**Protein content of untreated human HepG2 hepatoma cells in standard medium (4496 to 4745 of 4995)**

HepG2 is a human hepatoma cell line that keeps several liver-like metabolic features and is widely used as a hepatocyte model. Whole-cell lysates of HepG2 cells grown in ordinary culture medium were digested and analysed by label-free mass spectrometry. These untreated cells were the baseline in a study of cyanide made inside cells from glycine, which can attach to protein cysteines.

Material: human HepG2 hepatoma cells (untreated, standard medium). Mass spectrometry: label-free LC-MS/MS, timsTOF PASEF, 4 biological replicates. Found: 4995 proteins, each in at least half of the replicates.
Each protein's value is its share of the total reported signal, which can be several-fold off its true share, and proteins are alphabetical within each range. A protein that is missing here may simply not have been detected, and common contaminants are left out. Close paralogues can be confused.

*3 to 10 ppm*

| symbol | accession | protein name |
| --- | --- | --- |
| AAGAB | Q6PD74 | Alpha- and gamma-adaptin-binding protein p34 |
| ABCB8 | Q9NUT2 | Mitochondrial potassium channel ATP-binding subunit |
| ACBD6 | Q9BR61 | Acyl-CoA-binding domain-containing protein 6 |
| ACD | Q96AP0 | Adrenocortical dysplasia protein homolog |
| ACTMAP | Q5BKX5 | Actin maturation protease |
| ACTR6 | Q9GZN1 | Actin-related protein 6 |
| AGO2 | Q9UKV8 | Protein argonaute-2 |
| ANKLE2 | Q86XL3 | Ankyrin repeat and LEM domain-containing protein 2 |
| AOX1 | Q06278 | Aldehyde oxidase |
| APTX | Q7Z2E3 | Aprataxin |
| ARFGEF1 | Q9Y6D6 | Brefeldin A-inhibited guanine nucleotide-exchange protein 1 |
| ARHGAP29 | Q52LW3 | Rho GTPase-activating protein 29 |
| ARHGEF28 | Q8N1W1 | Rho guanine nucleotide exchange factor 28 |
| ARNT | P27540 | Aryl hydrocarbon receptor nuclear translocator |
| ATP12A | P54707 | Potassium-transporting ATPase alpha chain 2 |
| ATXN3 | P54252 | Ataxin-3 |
| B3GLCT | Q6Y288 | Beta-1,3-glucosyltransferase |
| BCAS3 | Q9H6U6 | BCAS3 microtubule associated cell migration factor |
| BLOC1S4 | Q9NUP1 | Biogenesis of lysosome-related organelles complex 1 subunit 4 |
| BLOC1S5 | Q8TDH9 | Biogenesis of lysosome-related organelles complex 1 subunit 5 |
| BOLA1 | Q9Y3E2 | BolA-like protein 1 |
| BTN2A1 | Q7KYR7 | Butyrophilin subfamily 2 member A1 |
| C2CD5 | Q86YS7 | C2 domain-containing protein 5 |
| C2orf69 | Q8N8R5 | Mitochondrial protein C2orf69 |
| C3orf38 | Q5JPI3 | Uncharacterized protein C3orf38 |
| C4B | P0C0L5 | Complement C4-B |
| CA5A | P35218 | Carbonic anhydrase 5A, mitochondrial |
| CA9 | Q16790 | Carbonic anhydrase 9 |
| CACUL1 | Q86Y37 | CDK2-associated and cullin domain-containing protein 1 |
| CARNMT1 | Q8N4J0 | Carnosine N-methyltransferase |
| CC2D1A | Q6P1N0 | Coiled-coil and C2 domain-containing protein 1A |
| CCNT1 | O60563 | Cyclin-T1 |
| CDAN1 | Q8IWY9 | Codanin-1 |
| CDK5RAP2 | Q96SN8 | CDK5 regulatory subunit-associated protein 2 |
| CEACAM1 | P13688 | Cell adhesion molecule CEACAM1 |
| CHD8 | Q9HCK8 | Chromodomain-helicase-DNA-binding protein 8 |
| CLIC6 | Q96NY7 | Chloride intracellular channel protein 6 |
| CMSS1 | Q9BQ75 | Protein CMSS1 |
| CNNM4 | Q6P4Q7 | Metal transporter CNNM4 |
| CNOT4 | O95628 | CCR4-NOT transcription complex subunit 4 |
| COMMD7 | Q86VX2 | COMM domain-containing protein 7 |
| CRBN | Q96SW2 | Protein cereblon |
| CUL5 | Q93034 | Cullin-5 |
| CUX1 | P39880 | Homeobox protein cut-like 1 |
| CXXC1 | Q9P0U4 | CXXC-type zinc finger protein 1 |
| DAGLB | Q8NCG7 | Diacylglycerol lipase-beta |
| DDX55 | Q8NHQ9 | ATP-dependent RNA helicase DDX55 |
| DENND4C | Q5VZ89 | DENN domain-containing protein 4C |
| DGLUCY | Q7Z3D6 | D-glutamate cyclase, mitochondrial |
| DHTKD1 | Q96HY7 | 2-oxoadipate dehydrogenase complex component E1 |
| DHX37 | Q8IY37 | Probable ATP-dependent RNA helicase DHX37 |
| DMAC2 | Q9NW81 | Distal membrane-arm assembly complex protein 2 |
| DNAJC5 | Q9H3Z4 | DnaJ homolog subfamily C member 5 |
| DNM1 | Q05193 | Dynamin-1 |
| DOLPP1 | Q86YN1 | Dolichyldiphosphatase 1 |
| DUS1L | Q6P1R4 | tRNA-dihydrouridine(16/17) synthase [NAD(P)(+)]-like |
| DUS2 | Q9NX74 | tRNA-dihydrouridine(20) synthase [NAD(P)+]-like |
| DVL2 | O14641 | Segment polarity protein dishevelled homolog DVL-2 |
| ECT2 | Q9H8V3 | Protein ECT2 |
| EDEM3 | Q9BZQ6 | ER degradation-enhancing alpha-mannosidase-like protein 3 |
| EGFR | P00533 | Epidermal growth factor receptor |
| ESS2 | Q96DF8 | Splicing factor ESS-2 homolog |
| EXOC1 | Q9NV70 | Exocyst complex component 1 |
| EXOC2 | Q96KP1 | Exocyst complex component 2 |
| EYS | Q5T1H1 | Protein eyes shut homolog |
| FAM234A | Q9H0X4 | Protein FAM234A |
| FAM83D | Q9H4H8 | Protein FAM83D |
| FARS2 | O95363 | Phenylalanine--tRNA ligase, mitochondrial |
| FAS | P25445 | Tumor necrosis factor receptor superfamily member 6 |
| FBLL1 | A6NHQ2 | RNA 2'-O-methyltransferase FBLL1 |
| FBXL12 | Q9NXK8 | F-box/LRR-repeat protein 12 |
| FBXL18 | Q96ME1 | F-box/LRR-repeat protein 18 |
| FBXO7 | Q9Y3I1 | F-box only protein 7 |
| FER | P16591 | Tyrosine-protein kinase Fer |
| FLYWCH2 | Q96CP2 | FLYWCH family member 2 |
| FOXP4 | Q8IVH2 | Forkhead box protein P4 |
| FUCA1 | P04066 | Tissue alpha-L-fucosidase |
| GDE1 | Q9NZC3 | Glycerophosphodiester phosphodiesterase 1 |
| GGPS1 | O95749 | Geranylgeranyl pyrophosphate synthase |
| GRK2 | P25098 | Beta-adrenergic receptor kinase 1 |
| GRK3 | P35626 | G protein-coupled receptor kinase 3 |
| GTPBP6 | O43824 | Putative GTP-binding protein 6 |
| H2BC12 | O60814 | Histone H2B type 1-K |
| HAUS6 | Q7Z4H7 | HAUS augmin-like complex subunit 6 |
| HCK | P08631 | Tyrosine-protein kinase HCK |
| HDAC3 | O15379 | Histone deacetylase 3 |
| HKDC1 | Q2TB90 | Hexokinase HKDC1 |
| INSR | P06213 | Insulin receptor |
| INTS1 | Q8N201 | Integrator complex subunit 1 |
| INTS4 | Q96HW7 | Integrator complex subunit 4 |
| INTS7 | Q9NVH2 | Integrator complex subunit 7 |
| JAK3 | P52333 | Tyrosine-protein kinase JAK3 |
| JUND | P17535 | Transcription factor JunD |
| KIF20A | O95235 | Kinesin-like protein KIF20A |
| KLHL11 | Q9NVR0 | Kelch-like protein 11 |
| LDHD | Q86WU2 | Probable D-lactate dehydrogenase, mitochondrial |
| LPIN2 | Q92539 | Phosphatidate phosphatase LPIN2 |
| LRCH1 | Q9Y2L9 | Leucine-rich repeat and calponin homology domain-containing protein 1 |
| LRRC20 | Q8TCA0 | Leucine-rich repeat-containing protein 20 |
| LRRC8E | Q6NSJ5 | Volume-regulated anion channel subunit LRRC8E |
| MAGED4 | Q96JG8 | Melanoma-associated antigen D4 |
| MAP4K3 | Q8IVH8 | Mitogen-activated protein kinase kinase kinase kinase 3 |
| MED23 | Q9ULK4 | Mediator of RNA polymerase II transcription subunit 23 |
| METTL17 | Q9H7H0 | Ribosome assembly protein METTL17, mitochondrial |
| METTL2B | Q6P1Q9 | tRNA N(3)-cytidine methyltransferase METTL2B |
| MGAT2 | Q10469 | Alpha-1,6-mannosyl-glycoprotein 2-beta-N-acetylglucosaminyltransferase |
| MINDY3 | Q9H8M7 | Ubiquitin carboxyl-terminal hydrolase MINDY-3 |
| MKI67 | P46013 | Proliferation marker protein Ki-67 |
| MKLN1 | Q9UL63 | Muskelin |
| MRTFB | Q9ULH7 | Myocardin-related transcription factor B |
| MYH11 | P35749 | Myosin-11 |
| MYH14 | Q7Z406 | Myosin-14 |
| MYOF | Q9NZM1 | Myoferlin |
| NECTIN1 | Q15223 | Nectin-1 |
| NEK3 | P51956 | Serine/threonine-protein kinase Nek3 |
| NFKBIE | O00221 | NF-kappa-B inhibitor epsilon |
| NFYB | P25208 | Nuclear transcription factor Y subunit beta |
| NKD1 | Q969G9 | Protein naked cuticle homolog 1 |
| NOM1 | Q5C9Z4 | Nucleolar MIF4G domain-containing protein 1 |
| NOMO1 | Q15155 | BOS complex subunit NOMO1 |
| NSD2 | O96028 | Histone-lysine N-methyltransferase NSD2 |
| NSMCE1 | Q8WV22 | Non-structural maintenance of chromosomes element 1 homolog |
| NSRP1 | Q9H0G5 | Nuclear speckle splicing regulatory protein 1 |
| NUCKS1 | Q9H1E3 | Nuclear ubiquitous casein and cyclin-dependent kinase substrate 1 |
| OARD1 | Q9Y530 | ADP-ribose glycohydrolase OARD1 |
| ODR4 | Q5SWX8 | Protein odr-4 homolog |
| OFD1 | O75665 | Centriole and centriolar satellite protein OFD1 |
| PARG | Q86W56 | Poly(ADP-ribose) glycohydrolase |
| PARP10 | Q53GL7 | Protein mono-ADP-ribosyltransferase PARP10 |
| PHC3 | Q8NDX5 | Polyhomeotic-like protein 3 |
| PIGT | Q969N2 | GPI-anchor transamidase component PIGT |
| PIP4P1 | Q86T03 | Type 1 phosphatidylinositol 4,5-bisphosphate 4-phosphatase |
| PLEKHA5 | Q9HAU0 | Pleckstrin homology domain-containing family A member 5 |
| PLEKHF2 | Q9H8W4 | Pleckstrin homology domain-containing family F member 2 |
| PLXND1 | Q9Y4D7 | Plexin-D1 |
| PMS1 | P54277 | PMS1 protein homolog 1 |
| POLE | Q07864 | DNA polymerase epsilon catalytic subunit A |
| POLE2 | P56282 | DNA polymerase epsilon subunit 2 |
| POLR2M | P0CAP2 | DNA-directed RNA polymerase II subunit GRINL1A |
| POLR3B | Q9NW08 | DNA-directed RNA polymerase III subunit RPC2 |
| POLR3F | Q9H1D9 | DNA-directed RNA polymerase III subunit RPC6 |
| POMP | Q9Y244 | Proteasome maturation protein |
| POP7 | O75817 | Ribonuclease P protein subunit p20 |
| POTEKP | Q9BYX7 | Putative beta-actin-like protein 3 |
| PPP1R12B | O60237 | Protein phosphatase 1 regulatory subunit 12B |
| PPP1R12C | Q9BZL4 | Protein phosphatase 1 regulatory subunit 12C |
| PPP2R5A | Q15172 | Serine/threonine-protein phosphatase 2A 56 kDa regulatory subunit alpha isoform |
| PPT2 | Q9UMR5 | Lysosomal thioesterase PPT2 |
| PRAG1 | Q86YV5 | Inactive tyrosine-protein kinase PRAG1 |
| PRC1 | O43663 | Protein regulator of cytokinesis 1 |
| PRKCZ | Q05513 | Protein kinase C zeta type |
| PRMT3 | O60678 | Protein arginine N-methyltransferase 3 |
| PRMT9 | Q6P2P2 | Protein arginine N-methyltransferase 9 |
| PROC | P04070 | Vitamin K-dependent protein C |
| PRODH2 | Q9UF12 | Hydroxyproline dehydrogenase |
| PROSER2 | Q86WR7 | Proline and serine-rich protein 2 |
| PRPS1L1 | P21108 | Ribose-phosphate pyrophosphokinase 3 |
| PTP4A1 | Q93096 | Protein tyrosine phosphatase type IVA 1 |
| PTPRD | P23468 | Receptor-type tyrosine-protein phosphatase delta |
| QPCTL | Q9NXS2 | Glutaminyl-peptide cyclotransferase-like protein |
| RAB11A | P62491 | Ras-related protein Rab-11A |
| RAB27A | P51159 | Ras-related protein Rab-27A |
| RAB30 | Q15771 | Ras-related protein Rab-30 |
| RAD21 | O60216 | Double-strand-break repair protein rad21 homolog |
| RAP1GAP | P47736 | Rap1 GTPase-activating protein 1 |
| RAP2C | Q9Y3L5 | Ras-related protein Rap-2c |
| RBFA | Q8N0V3 | Putative ribosome-binding factor A, mitochondrial |
| RBM45 | Q8IUH3 | RNA-binding protein 45 |
| RIF1 | Q5UIP0 | Telomere-associated protein RIF1 |
| RIN1 | Q13671 | Ras and Rab interactor 1 |
| RMND1 | Q9NWS8 | Required for meiotic nuclear division protein 1 homolog |
| RNGTT | O60942 | mRNA-capping enzyme |
| RPP25L | Q8N5L8 | Ribonuclease P protein subunit p25-like protein |
| RPS6KA2 | Q15349 | Ribosomal protein S6 kinase alpha-2 |
| RRAGA | Q7L523 | Ras-related GTP-binding protein A |
| RREB1 | Q92766 | Ras-responsive element-binding protein 1 |
| RTN4IP1 | Q8WWV3 | NAD(P)H oxidoreductase RTN4IP1, mitochondrial |
| RXRA | P19793 | Retinoic acid receptor RXR-alpha |
| SAP30 | O75446 | Histone deacetylase complex subunit SAP30 |
| SAPCD2 | Q86UD0 | Suppressor APC domain-containing protein 2 |
| SBF1 | O95248 | Myotubularin-related protein 5 |
| SCOC | Q9UIL1 | Short coiled-coil protein |
| SEC11C | Q9BY50 | Signal peptidase complex catalytic subunit SEC11C |
| SELENOO | Q9BVL4 | Protein adenylyltransferase SelO, mitochondrial |
| SH3BP1 | Q9Y3L3 | SH3 domain-binding protein 1 |
| SIGMAR1 | Q99720 | Sigma non-opioid intracellular receptor 1 |
| SINHCAF | Q9NP50 | SIN3-HDAC complex-associated factor |
| SLC12A2 | P55011 | Solute carrier family 12 member 2 |
| SLC35E1 | Q96K37 | Solute carrier family 35 member E1 |
| SLC7A6OS | Q96CW6 | Probable RNA polymerase II nuclear localization protein SLC7A6OS |
| SLU7 | O95391 | Pre-mRNA-splicing factor SLU7 |
| SMAD3 | P84022 | Mothers against decapentaplegic homolog 3 |
| SMOC1 | Q9H4F8 | SPARC-related modular calcium-binding protein 1 |
| SMYD1 | Q8NB12 | Histone-lysine N-methyltransferase SMYD1 |
| SNAP91 | O60641 | Clathrin coat assembly protein AP180 |
| SNX7 | Q9UNH6 | Sorting nexin-7 |
| SORBS1 | Q9BX66 | Sorbin and SH3 domain-containing protein 1 |
| SPC25 | Q9HBM1 | Kinetochore protein Spc25 |
| SPDL1 | Q96EA4 | Protein Spindly |
| SPIN2B | Q9BPZ2 | Spindlin-2B |
| SPNS1 | Q9H2V7 | Protein spinster homolog 1 |
| SUN2 | Q9UH99 | SUN domain-containing protein 2 |
| SYNJ2 | O15056 | Synaptojanin-2 |
| TARBP2 | Q15633 | RISC-loading complex subunit TARBP2 |
| TEX2 | Q8IWB9 | Testis-expressed protein 2 |
| TGFB1 | P01137 | Transforming growth factor beta-1 proprotein |
| TIMM29 | Q9BSF4 | Mitochondrial import inner membrane translocase subunit Tim29 |
| TMEM181 | Q9P2C4 | Transmembrane protein 181 |
| TMLHE | Q9NVH6 | Trimethyllysine dioxygenase, mitochondrial |
| TMTC3 | Q6ZXV5 | Protein O-mannosyl-transferase TMTC3 |
| TOMM5 | Q8N4H5 | Mitochondrial import receptor subunit TOM5 homolog |
| TRADD | Q15628 | Tumor necrosis factor receptor type 1-associated DEATH domain protein |
| TRAF2 | Q12933 | TNF receptor-associated factor 2 |
| TRAPPC11 | Q7Z392 | Trafficking protein particle complex subunit 11 |
| TRAPPC13 | A5PLN9 | Trafficking protein particle complex subunit 13 |
| TRPC4AP | Q8TEL6 | Short transient receptor potential channel 4-associated protein |
| TSC2 | P49815 | Tuberin |
| TSEN15 | Q8WW01 | tRNA-splicing endonuclease subunit Sen15 |
| TSKU | Q8WUA8 | Tsukushi |
| TSR2 | Q969E8 | Pre-rRNA-processing protein TSR2 homolog |
| TTI2 | Q6NXR4 | TELO2-interacting protein 2 |
| TTK | P33981 | Dual specificity protein kinase TTK |
| TUBB4A | P04350 | Tubulin beta-4A chain |
| TYW3 | Q6IPR3 | tRNA wybutosine-synthesizing protein 3 homolog |
| UBA7 | P41226 | Ubiquitin-like modifier-activating enzyme 7 |
| UBR2 | Q8IWV8 | E3 ubiquitin-protein ligase UBR2 |
| UCKL1 | Q9NWZ5 | Uridine-cytidine kinase-like 1 |
| UFSP2 | Q9NUQ7 | Ufm1-specific protease 2 |
| UGT2B10 | P36537 | UDP-glucuronosyltransferase 2B10 |
| URB1 | O60287 | Nucleolar pre-ribosomal-associated protein 1 |
| USP22 | Q9UPT9 | Ubiquitin carboxyl-terminal hydrolase 22 |
| USP9Y | O00507 | Ubiquitin carboxyl-terminal hydrolase 9Y |
| VAMP5 | O95183 | Vesicle-associated membrane protein 5 |
| VAMP7 | P51809 | Vesicle-associated membrane protein 7 |
| VEZT | Q9HBM0 | Vezatin |
| VGLL4 | Q14135 | Transcription cofactor vestigial-like protein 4 |
| VPS37C | A5D8V6 | Vacuolar protein sorting-associated protein 37C |
| WASHC4 | Q2M389 | WASH complex subunit 4 |
| WDFY3 | Q8IZQ1 | WD repeat and FYVE domain-containing protein 3 |
| WDR73 | Q6P4I2 | Integrator complex assembly factor WDR73 |
| WDR91 | A4D1P6 | WD repeat-containing protein 91 |
| YPEL5 | P62699 | Protein yippee-like 5 |
| YTHDC2 | Q9H6S0 | 3'-5' RNA helicase YTHDC2 |
| ZC3H11A | O75152 | Zinc finger CCCH domain-containing protein 11A |
| ZC3H7B | Q9UGR2 | Zinc finger CCCH domain-containing protein 7B |
| ZCCHC2 | Q9C0B9 | Zinc finger CCHC domain-containing protein 2 |
| ZNF503 | Q96F45 | Zinc finger protein 503 |
| ZNF512 | Q96ME7 | Zinc finger protein 512 |
| ZNRF2 | Q8NHG8 | E3 ubiquitin-protein ligase ZNRF2 |
| ZWINT | O95229 | Outer kinetochore KNL1 complex subunit ZWINT |